**Non-esterified oxylipins in fasting plasma of lean healthy adults**

Fasting EDTA plasma from lean, healthy adult volunteers of both sexes was profiled with a targeted LC-MS/MS panel for free oxylipins. Oxylipins are oxidized products of polyunsaturated fatty acids such as linoleic, alpha-linolenic, arachidonic, eicosapentaenoic and docosahexaenoic acid. They are made by cyclooxygenases, lipoxygenases and cytochrome P450 epoxygenases, and the epoxides are converted to diols by soluble epoxide hydrolase. The volunteers served as controls for a study of non-alcoholic fatty liver disease.

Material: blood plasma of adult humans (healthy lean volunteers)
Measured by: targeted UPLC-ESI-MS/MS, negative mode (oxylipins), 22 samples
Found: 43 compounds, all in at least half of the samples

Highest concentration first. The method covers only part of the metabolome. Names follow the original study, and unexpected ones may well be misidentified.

| name | seen in |
| --- | --- |
| 13-HODE | 22/22 |
| 15,16-DiHODE | 22/22 |
| 9-HODE | 22/22 |
| 17,18-DiHETE | 22/22 |
| PGF2a | 20/22 |
| 9-KODE | 22/22 |
| 12,13-DiHOME | 22/22 |
| 9,10-DiHOME | 22/22 |
| 15(16)-EpODE | 22/22 |
| 13-KODE | 22/22 |
| 12(13)-Ep-9-KODE | 22/22 |
| 13-HOTrE | 22/22 |
| 12(13)-EpOME | 22/22 |
| 19,20-DiHDPA | 22/22 |
| 17(18)-EpETE | 22/22 |
| 17-HDoHE | 22/22 |
| 14,15-DiHETrE | 22/22 |
| 14,15-DiHETE | 21/22 |
| 5-HETE | 22/22 |
| 9(10)-EpOME | 22/22 |
| 15-HETE | 22/22 |
| 11,12-DiHETrE | 22/22 |
| 15-keto-PGE2 | 16/22 |
| 12-HETE | 20/22 |
| 8,9-DiHETrE | 22/22 |
| TXB2 | 22/22 |
| 9(10)-EpODE | 22/22 |
| 5,6-DiHETrE | 22/22 |
| 9-HOTrE | 22/22 |
| 9-Nitrooleic acid | 16/22 |
| 5-HEPE | 21/22 |
| 4-HDoHE | 18/22 |
| 9,10-DiHODE | 21/22 |
| 12,13-DiHODE | 17/22 |
| 9-HETE | 17/22 |
| 5-KETE | 17/22 |
| PGE2 | 21/22 |
| 12(13)-EpODE | 20/22 |
| 9-HEPE | 15/22 |
| 11(12)-EpETE | 16/22 |
| 5,15-DiHETE | 13/22 |
| Resolvin E1 | 21/22 |
| PGE1 | 13/22 |

Linoleic acid metabolites are prominent: 13-HODE is the most abundant species, and 9-HODE, its keto forms and the diols 12,13- and 9,10-DiHOME are also common. The alpha-linolenic acid diol 15,16-DiHODE ranks second. This fits linoleic acid being the most plentiful polyunsaturated fatty acid in human plasma. Apart from PGF2a, arachidonic acid products such as PGE2, TXB2 and the HETEs are present at much lower levels.